**RH52, DEAD-box ATP-dependent RNA helicase 52 in Arabidopsis thaliana**

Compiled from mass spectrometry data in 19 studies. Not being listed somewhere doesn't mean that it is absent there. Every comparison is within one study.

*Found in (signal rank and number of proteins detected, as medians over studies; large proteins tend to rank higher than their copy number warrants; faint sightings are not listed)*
- seedling — #1600 of 5100 (4 studies, 1500 to 3800)
- seed — #2200 of 7800 (1 study)
- cell suspension culture — #2000 of 4800 (1 study)
- mature pollen — #1800 of 3700 (1 study)
- root — #2500 of 6200 (4 studies, 2100 to 4300)
- shoot — #2300 of 4400 (3 studies, 1200 to 3100)
- cultured cells — #2700 of 5100 (2 studies, 2200 to 3100)
- whole plant — #5000 of 10000 (1 study)

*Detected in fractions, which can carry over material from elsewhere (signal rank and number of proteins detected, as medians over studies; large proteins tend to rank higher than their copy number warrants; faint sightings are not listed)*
- leaf, cell wall — #500 of 2300 (1 study)
- root, plasma membrane — #880 of 4800 (1 study)

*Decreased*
- heterozygous uS10c deletion vs wild type [3-day-old Arabidopsis thaliana seedlings]: 3.4× (n=3)
- nitrogen starvation vs control with nitrogen [Arabidopsis thaliana Col-0 plants]: 8.9× (n=4)
- nitrogen starvation vs control with nitrogen, in atg5 knockout [Arabidopsis thaliana plants]: 4.7× (n=4)
- nitrogen starvation vs control with nitrogen, in atg7 knockout [Arabidopsis thaliana plants]: 7.3× (n=4)
- nitrogen starvation vs control with nitrogen, in atg8 nine-gene mutant [Arabidopsis thaliana plants]: 4.7× (n=4)

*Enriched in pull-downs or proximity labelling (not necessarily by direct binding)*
- GFP-AGO1 pull-down vs Col-0 (no GFP) control pull-down, both after 1 h at 37°C [anti-GFP pull-downs from Arabidopsis thaliana seedlings]: 9.1× (n=4)
- pri-miR159a stem-loop RNA pull-down vs empty beads [streptavidin bead pull-downs of nucleoplasmic extracts from aerial parts of 14-day-old Arabidopsis thaliana Col-0 plants]: 7.4× (n=4)